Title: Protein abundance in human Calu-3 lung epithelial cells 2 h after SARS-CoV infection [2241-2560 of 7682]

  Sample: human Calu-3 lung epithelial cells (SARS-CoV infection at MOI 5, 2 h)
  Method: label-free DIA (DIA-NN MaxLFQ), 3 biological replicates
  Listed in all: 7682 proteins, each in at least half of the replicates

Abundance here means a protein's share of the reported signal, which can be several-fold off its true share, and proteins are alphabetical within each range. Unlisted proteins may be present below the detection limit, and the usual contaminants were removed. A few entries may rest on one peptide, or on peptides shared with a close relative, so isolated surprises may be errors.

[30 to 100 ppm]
  AACS (Acetoacetyl-CoA synthetase)
  AAGAB (Alpha- and gamma-adaptin-binding protein p34)
  AAK1 (AP2-associated protein kinase 1)
  AAMP (Angio-associated migratory cell protein)
  ABCF3 (ATP-binding cassette sub-family F member 3)
  ABI1 (Abl interactor 1)
  ABRACL (Costars family protein ABRACL)
  ACAP2 (Arf-GAP with coiled-coil, ANK repeat and PH domain-containing protein 2)
  ACOT4 (Peroxisomal succinyl-coenzyme A thioesterase)
  ADGRF1 (Adhesion G-protein coupled receptor F1)
  ADPGK (ADP-dependent glucokinase)
  ADPRS (ADP-ribosylhydrolase ARH3)
  AGFG1 (Arf-GAP domain and FG repeat-containing protein 1)
  AGO2 (Protein argonaute-2)
  AKR7A2 (Aflatoxin B1 aldehyde reductase member 2)
  ALDH1B1 (Aldehyde dehydrogenase X, mitochondrial)
  ALG3 (Dol-P-Man:Man(5)GlcNAc(2)-PP-Dol alpha-1,3-mannosyltransferase)
  ANKHD1 (Ankyrin repeat and KH domain-containing protein 1)
  AP1M1 (AP-1 complex subunit mu-1)
  APOL1 (Apolipoprotein L1)
  APOO (MICOS complex subunit MIC26)
  APP (Amyloid-beta precursor protein)
  ARHGEF2 (Rho guanine nucleotide exchange factor 2)
  ARL6IP4 (ADP-ribosylation factor-like protein 6-interacting protein 4)
  ATG3 (Ubiquitin-like-conjugating enzyme ATG3)
  ATP13A1 (Endoplasmic reticulum transmembrane helix translocase)
  ATP5MK (ATP synthase F(0) complex subunit k, mitochondrial)
  ATXN2 (Ataxin-2)
  AUP1 (Lipid droplet-regulating VLDL assembly factor AUP1)
  B4GALT1 (Beta-1,4-galactosyltransferase 1)
  BAIAP2L1 (BAR/IMD domain-containing adapter protein 2-like 1)
  BCAS2 (Pre-mRNA-splicing factor SPF27)
  BCL2L13 (Bcl-2-like protein 13)
  BICD2 (Protein bicaudal D homolog 2)
  BIN1 (Myc box-dependent-interacting protein 1)
  C11orf68 (UPF0696 protein C11orf68)
  C1GALT1 (Glycoprotein-N-acetylgalactosamine 3-beta-galactosyltransferase 1)
  C4BPA (C4b-binding protein alpha chain)
  CASP3 (Caspase-3)
  CASP8 (Caspase-8)
  CCDC124 (Coiled-coil domain-containing protein 124)
  CCDC50 (Coiled-coil domain-containing protein 50)
  CCS (Copper chaperone for superoxide dismutase)
  CDC40 (Pre-mRNA-processing factor 17)
  CFAP20 (Cilia- and flagella-associated protein 20)
  CHCHD6 (MICOS complex subunit MIC25)
  CHDH (Choline dehydrogenase, mitochondrial)
  CHP1 (Calcineurin B homologous protein 1)
  CHPF (Chondroitin sulfate synthase 2)
  CHRNB3 (Neuronal acetylcholine receptor subunit beta-3)
  CIRBP (Cold-inducible RNA-binding protein)
  CLUH (Clustered mitochondria protein homolog)
  CMBL (Carboxymethylenebutenolidase homolog)
  CNPY3 (Protein canopy homolog 3)
  COA3 (Cytochrome c oxidase assembly factor 3 homolog, mitochondrial)
  COBL (Protein cordon-bleu)
  COPS2 (COP9 signalosome complex subunit 2)
  COPS6 (COP9 signalosome complex subunit 6)
  COQ7 (NADPH-dependent 3-demethoxyubiquinone 3-hydroxylase, mitochondrial)
  COQ9 (Ubiquinone biosynthesis protein COQ9, mitochondrial)
  COX7C (Cytochrome c oxidase subunit 7C, mitochondrial)
  CPOX (Oxygen-dependent coproporphyrinogen-III oxidase, mitochondrial)
  CSN3 (Kappa-casein)
  CSTF1 (Cleavage stimulation factor subunit 1)
  CUL2 (Cullin-2)
  CUL3 (Cullin-3)
  DAG1 (Dystroglycan 1)
  DDX23 (Probable ATP-dependent RNA helicase DDX23)
  DDX24 (ATP-dependent RNA helicase DDX24)
  DDX42 (ATP-dependent RNA helicase DDX42)
  DDX54 (ATP-dependent RNA helicase DDX54)
  DDX56 (Probable ATP-dependent RNA helicase DDX56)
  DHX16 (Pre-mRNA-splicing factor ATP-dependent RNA helicase DHX16)
  DHX38 (Pre-mRNA-splicing factor ATP-dependent RNA helicase PRP16)
  DIDO1 (Death-inducer obliterator 1)
  DLG1 (Disks large homolog 1)
  DNAJB4 (DnaJ homolog subfamily B member 4)
  DPYSL3 (Dihydropyrimidinase-related protein 3)
  ECHDC1 (Ethylmalonyl-CoA decarboxylase)
  EIF2B1 (Translation initiation factor eIF2B subunit alpha)
  EIF2B2 (Translation initiation factor eIF2B subunit beta)
  EIF2B3 (Translation initiation factor eIF2B subunit gamma)
  EIF2B4 (Translation initiation factor eIF2B subunit delta)
  ELOVL5 (Very long chain fatty acid elongase 5)
  EMC3 (ER membrane protein complex subunit 3)
  EMC4 (ER membrane protein complex subunit 4)
  ENDOD1 (Endonuclease domain-containing 1 protein)
  ENO2 (Gamma-enolase)
  ERMP1 (Endoplasmic reticulum metallopeptidase 1)
  ESRP1 (Epithelial splicing regulatory protein 1)
  FADD (FAS-associated death domain protein)
  FAM136A (Protein FAM136A)
  FAM210A (Protein FAM210A)
  FAM83H (Protein FAM83H)
  FBXL18 (F-box/LRR-repeat protein 18)
  FKBP8 (Peptidyl-prolyl cis-trans isomerase FKBP8)
  FN3KRP (Ketosamine-3-kinase)
  FNDC3B (Fibronectin type III domain-containing protein 3B)
  FRYL (Protein furry homolog-like)
  FTSJ3 (pre-rRNA 2'-O-ribose RNA methyltransferase FTSJ3)
  FUCA1 (Tissue alpha-L-fucosidase)
  GALM (Galactose mutarotase)
  GALNT5 (Polypeptide N-acetylgalactosaminyltransferase 5)
  GBP1 (Guanylate-binding protein 1)
  GBP2 (Guanylate-binding protein 2)
  GLDC (Glycine dehydrogenase (decarboxylating), mitochondrial)
  GLYR1 (Cytokine-like nuclear factor N-PAC)
  GNA11 (Guanine nucleotide-binding protein subunit alpha-11)
  GNAI2 (Guanine nucleotide-binding protein G(i) subunit alpha-2)
  GNPNAT1 (Glucosamine 6-phosphate N-acetyltransferase)
  GOLIM4 (Golgi integral membrane protein 4)
  GON7 (EKC/KEOPS complex subunit GON7)
  GOSR1 (Golgi SNAP receptor complex member 1)
  GTF2F2 (General transcription factor IIF subunit 2)
  GTPBP1 (GTP-binding protein 1)
  HCCS (Holocytochrome c-type synthase)
  HGH1 (Protein HGH1 homolog)
  HPCAL1 (Hippocalcin-like protein 1)
  HSD17B7 (3-keto-steroid reductase/17-beta-hydroxysteroid dehydrogenase 7)
  HSPA14 (Heat shock 70 kDa protein 14)
  HSPA4L (Heat shock 70 kDa protein 4L)
  IK (Protein Red)
  IL1RN (Interleukin-1 receptor antagonist protein)
  ILK (Scaffold protein ILK)
  IPO5 (Importin-5)
  ISCU (Iron-sulfur cluster assembly enzyme ISCU)
  ISLR (Immunoglobulin superfamily containing leucine-rich repeat protein)
  KDM3B (Lysine-specific demethylase 3B)
  KLC1 (Kinesin light chain 1)
  KLC4 (Kinesin light chain 4)
  LAMA5 (Laminin subunit alpha-5)
  LAMTOR1 (Ragulator complex protein LAMTOR1)
  LCMT1 (Leucine carboxyl methyltransferase 1)
  LDLR (Low-density lipoprotein receptor)
  LLPH (Protein LLP homolog)
  LMF2 (Lipase maturation factor 2)
  LRP8 (Low-density lipoprotein receptor-related protein 8)
  LSG1 (Large subunit GTPase 1 homolog)
  LSM6 (U6 snRNA-associated Sm-like protein LSm6)
  MAFF (Transcription factor MafF)
  MAK16 (Protein MAK16 homolog)
  MBP (Myelin basic protein)
  MECP2 (Methyl-CpG-binding protein 2)
  MFSD10 (Major facilitator superfamily domain-containing protein 10)
  MIA2 (Melanoma inhibitory activity protein 2)
  MICU1 (Calcium uptake protein 1, mitochondrial)
  MPDU1 (Mannose-P-dolichol utilization defect 1 protein)
  MPG (DNA-3-methyladenine glycosylase)
  MRPL17 (Large ribosomal subunit protein bL17m)
  MRPL44 (Large ribosomal subunit protein mL44)
  MRPL48 (Large ribosomal subunit protein mL48)
  MRPS15 (Small ribosomal subunit protein uS15m)
  MRPS16 (Small ribosomal subunit protein bS16m)
  MRPS6 (Small ribosomal subunit protein bS6m)
  MRPS9 (Small ribosomal subunit protein uS9m)
  MT-CYB (Cytochrome b)
  MTFP1 (Mitochondrial fission process protein 1)
  MTHFD1L (Monofunctional C1-tetrahydrofolate synthase, mitochondrial)
  MTPAP (Poly(A) RNA polymerase, mitochondrial)
  MTX2 (Metaxin-2)
  MYO5B (Unconventional myosin-Vb)
  MYO9B (Unconventional myosin-IXb)
  NAA35 (N-alpha-acetyltransferase 35, NatC auxiliary subunit)
  NAGA (Alpha-N-acetylgalactosaminidase)
  NCBP1 (Nuclear cap-binding protein subunit 1)
  NDUFA12 (NADH dehydrogenase [ubiquinone] 1 alpha subcomplex subunit 12)
  NDUFA8 (NADH dehydrogenase [ubiquinone] 1 alpha subcomplex subunit 8)
  NDUFC2 (NADH dehydrogenase [ubiquinone] 1 subunit C2)
  NECAP2 (Adaptin ear-binding coat-associated protein 2)
  NECTIN2 (Nectin-2)
  NEDD4 (E3 ubiquitin-protein ligase NEDD4)
  NENF (Neudesin)
  NHSL3 (NHS-like protein 3)
  NIBAN1 (Protein Niban 1)
  NIFK (MKI67 FHA domain-interacting nucleolar phosphoprotein)
  NIT1 (Deaminated glutathione amidase)
  NMD3 (60S ribosomal export protein NMD3)
  NOB1 (RNA-binding protein NOB1)
  NOL10 (Nucleolar protein 10)
  NRDC (Nardilysin)
  NT5C (5'(3')-deoxyribonucleotidase, cytosolic type)
  NT5C3A (Cytosolic 5'-nucleotidase 3A)
  NUBP1 (Cytosolic Fe-S cluster assembly factor NUBP1)
  NUBP2 (Cytosolic Fe-S cluster assembly factor NUBP2)
  NUDT3 (Diphosphoinositol polyphosphate phosphohydrolase 1)
  NUDT8 (Mitochondrial coenzyme A diphosphatase NUDT8)
  NUFIP2 (FMR1-interacting protein NUFIP2)
  NUP155 (Nuclear pore complex protein Nup155)
  NUP214 (Nuclear pore complex protein Nup214)
  NUP37 (Nucleoporin Nup37)
  NUP88 (Nuclear pore complex protein Nup88)
  OASL (2'-5'-oligoadenylate synthase-like protein)
  OGT (UDP-N-acetylglucosamine--peptide N-acetylglucosaminyltransferase 110 kDa subunit)
  OS9 (Protein OS-9)
  OSBPL8 (Oxysterol-binding protein-related protein 8)
  OSTF1 (Osteoclast-stimulating factor 1)
  PAXX (Protein PAXX)
  PBK (Lymphokine-activated killer T-cell-originated protein kinase)
  PCYOX1L (Prenylcysteine oxidase 1-like)
  PDE12 (2',5'-phosphodiesterase 12)
  PDE4DIP (Myomegalin)
  PDIA5 (Protein disulfide-isomerase A5)
  PFAS (Phosphoribosylformylglycinamidine synthase)
  PIGK (GPI-anchor transamidase)
  PIGT (GPI-anchor transamidase component PIGT)
  PIK3AP1 (Phosphoinositide 3-kinase adapter protein 1)
  PLAA (Phospholipase A-2-activating protein)
  PLEKHA5 (Pleckstrin homology domain-containing family A member 5)
  PM20D2 (Xaa-Arg dipeptidase)
  PMPCA (Mitochondrial-processing peptidase subunit alpha)
  POC1B (POC1 centriolar protein homolog B)
  POLDIP3 (Polymerase delta-interacting protein 3)
  POLR1B (DNA-directed RNA polymerase I subunit RPA2)
  PPP4C (Serine/threonine-protein phosphatase 4 catalytic subunit)
  PPP6C (Serine/threonine-protein phosphatase 6 catalytic subunit)
  PRPS1 (Ribose-phosphate pyrophosphokinase 1)
  PRPS2 (Ribose-phosphate pyrophosphokinase 2)
  PRPSAP2 (Phosphoribosyl pyrophosphate synthase-associated protein 2)
  PRRC2A (Protein PRRC2A)
  PSME3IP1 (PSME3-interacting protein)
  PTCD3 (Pentatricopeptide repeat domain-containing protein 3, mitochondrial)
  PTK2 (Focal adhesion kinase 1)
  PTMS (Parathymosin)
  PXN (Paxillin)
  QKI (KH domain-containing RNA-binding protein QKI)
  RAB27B (Ras-related protein Rab-27B)
  RAB3GAP2 (Rab3 GTPase-activating protein non-catalytic subunit)
  RAB8B (Ras-related protein Rab-8B)
  RAB9A (Ras-related protein Rab-9A)
  RABIF (Guanine nucleotide exchange factor MSS4)
  RAD50 (DNA repair protein RAD50)
  RAVER1 (Ribonucleoprotein PTB-binding 1)
  RBM22 (Pre-mRNA-splicing factor RBM22)
  RBM42 (RNA-binding protein 42)
  REV1 (DNA repair protein REV1)
  RFC4 (Replication factor C subunit 4)
  RIC8A (Chaperone Ric-8A)
  RPA1 (Replication protein A 70 kDa DNA-binding subunit)
  RPF2 (Ribosome production factor 2 homolog)
  RPL26L1 (Ribosomal protein uL24-like)
  RPS6KA3 (Ribosomal protein S6 kinase alpha-3)
  RRM2 (Ribonucleoside-diphosphate reductase subunit M2)
  RRP1 (Ribosomal RNA processing protein 1 homolog A)
  RTL5 (Retrotransposon Gag-like protein 5)
  RUSF1 (RUS family member 1)
  SART1 (U4/U6.U5 tri-snRNP-associated protein 1)
  SEC23IP (SEC23-interacting protein)
  SEPHS2 (Selenide, water dikinase 2)
  SERPINF1 (Pigment epithelium-derived factor)
  SF3B5 (Splicing factor 3B subunit 5)
  SH3BGRL2 (SH3 domain-binding glutamic acid-rich-like protein 2)
  SH3GL1 (Endophilin-A2)
  SIRT2 (NAD-dependent protein deacetylase sirtuin-2)
  SKIC2 (Superkiller complex protein 2)
  SKIC3 (Superkiller complex protein 3)
  SLC16A3 (Monocarboxylate transporter 4)
  SLC25A13 (Electrogenic aspartate/glutamate antiporter SLC25A13, mitochondrial)
  SLC30A1 (Proton-coupled zinc antiporter SLC30A1)
  SLC33A1 (Acetyl-coenzyme A transporter 1)
  SLC44A4 (Choline transporter-like protein 4)
  SLK (STE20-like serine/threonine-protein kinase)
  SMC3 (Structural maintenance of chromosomes protein 3)
  SMU1 (WD40 repeat-containing protein SMU1)
  SNRPB2 (U2 small nuclear ribonucleoprotein B'')
  SOX6 (Transcription factor SOX-6)
  SPINT1 (Kunitz-type protease inhibitor 1)
  SPOCK2 (Testican-2)
  SPTLC2 (Serine palmitoyltransferase 2)
  SRPRA (Signal recognition particle receptor subunit alpha)
  SSH3 (Protein phosphatase Slingshot homolog 3)
  STAT2 (Signal transducer and activator of transcription 2)
  STAT6 (Signal transducer and activator of transcription 6)
  STUB1 (E3 ubiquitin-protein ligase CHIP)
  SUPV3L1 (ATP-dependent RNA helicase SUPV3L1, mitochondrial)
  SYMPK (Symplekin)
  TACC1 (Transforming acidic coiled-coil-containing protein 1)
  TAP1 (Antigen peptide transporter 1)
  TARS2 (Threonine--tRNA ligase, mitochondrial)
  TAX1BP1 (Tax1-binding protein 1)
  TBCC (Tubulin-specific chaperone C)
  TBXAS1 (Thromboxane-A synthase)
  TEX264 (Testis-expressed protein 264)
  THOC3 (THO complex subunit 3)
  THOC6 (THO complex subunit 6)
  TM2D1 (TM2 domain containing 1, isoform CRA_c)
  TMBIM1 (Protein lifeguard 3)
  TMEM14C (Transmembrane protein 14C)
  TMEM41B (Transmembrane protein 41B)
  TRIM16 (Tripartite motif-containing protein 16)
  TRIP10 (Cdc42-interacting protein 4)
  TRUB1 (Pseudouridylate synthase TRUB1)
  TSPAN13 (Tetraspanin-13)
  TTYH3 (Protein tweety homolog 3)
  TXLNA (Alpha-taxilin)
  UBAC2 (Ubiquitin-associated domain-containing protein 2)
  UBAP1 (Ubiquitin-associated protein 1)
  UBE2C (Ubiquitin-conjugating enzyme E2 C)
  UBE2H (Ubiquitin-conjugating enzyme E2 H)
  UCHL3 (Ubiquitin carboxyl-terminal hydrolase isozyme L3)
  UQCC2 (Ubiquinol-cytochrome c reductase complex assembly factor 2)
  VAMP8 (Vesicle-associated membrane protein 8)
  VPS37B (Vacuolar protein sorting-associated protein 37B)
  VPS45 (Vacuolar protein sorting-associated protein 45)
  WASF2 (Actin-binding protein WASF2)
  WASHC3 (WASH complex subunit 3)
  WASHC4 (WASH complex subunit 4)
  WASHC5 (WASH complex subunit 5)
  WDR33 (pre-mRNA 3' end processing protein WDR33)
  WDR5 (WD repeat-containing protein 5)
  WDR55 (WD repeat-containing protein 55)
  WFS1 (Wolframin)
  XPO6 (Exportin-6)
  XRCC4 (DNA repair protein XRCC4)
  XRN2 (5'-3' exoribonuclease 2)
  YTHDF2 (YTH domain-containing family protein 2)
  ZC3H14 (Zinc finger CCCH domain-containing protein 14)
  ZCCHC8 (Zinc finger CCHC domain-containing protein 8)
  ZFR (Zinc finger RNA-binding protein)
  ZNF185 (Zinc finger protein 185)
  ZNF428 (Zinc finger protein 428)